# SBK1 – Serine/threonine-protein kinase SBK1 in Homo sapiens

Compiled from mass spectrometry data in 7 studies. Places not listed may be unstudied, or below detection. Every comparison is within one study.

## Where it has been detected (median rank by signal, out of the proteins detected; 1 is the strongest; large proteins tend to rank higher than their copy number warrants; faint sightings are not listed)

* 2-cell embryo; #1600 of 6100 (1 study)
* germinal vesicle oocytes; #2000 of 6000 (1 study)
* iPSC-derived dopaminergic neurons; #4000 of 8800 (1 study)
* blastocyst; #3500 of 5800 (1 study)

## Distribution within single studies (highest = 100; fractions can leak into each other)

* PF-382 cells 100, MOLT-16 cells 79, RCH-ACV cells 73, PEER cells 46, down to MHH-CALL-2 cells 10

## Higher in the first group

* Ngn2-induced neurons (18 days) vs hiPSCs — human hiPSC-derived Ngn2-induced neurons vs human hiPSCs — 5.3× (n=2)
* day 7 of neuronal induction vs undifferentiated iPSCs — human iPSC-derived cells carrying doxycycline-inducible NGN2, cultured feeder-free — 1.6× (n=3)
* day 14 of neuronal induction vs undifferentiated iPSCs — human iPSC-derived cells carrying doxycycline-inducible NGN2, cultured feeder-free — 1.9× (n=3)
* day 7 of neuronal differentiation vs undifferentiated iPSCs — human KOLF2.1J iPSCs differentiated into neurons in culture — 2× (n=5)
* day 10 of neuronal differentiation vs undifferentiated iPSCs — human KOLF2.1J iPSCs differentiated into neurons in culture — 2.4× (n=5)
* day 14 of neuronal differentiation vs undifferentiated iPSCs — human KOLF2.1J iPSCs differentiated into neurons in culture — 2.4× (n=5)
* day 21 of neuronal differentiation vs undifferentiated iPSCs — human KOLF2.1J iPSCs differentiated into neurons in culture — 2.2× (n=5)
* day 28 of neuronal differentiation vs undifferentiated iPSCs — human KOLF2.1J iPSCs differentiated into neurons in culture — 2× (n=5)

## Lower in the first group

* day 1 vs day 0 of neuronal differentiation — H9 human embryonic stem cells differentiating into induced neurons by NGN2 induction — 3.5× (n=2)
* day 2 vs day 0 of neuronal differentiation — H9 human embryonic stem cells differentiating into induced neurons by NGN2 induction — 4.1× (n=2)
* day 4 vs day 0 of neuronal differentiation — H9 human embryonic stem cells differentiating into induced neurons by NGN2 induction — 2.5× (n=2)
* day 6 vs day 0 of neuronal differentiation — H9 human embryonic stem cells differentiating into induced neurons by NGN2 induction — 1.6× (n=2); this study has 3 more such comparisons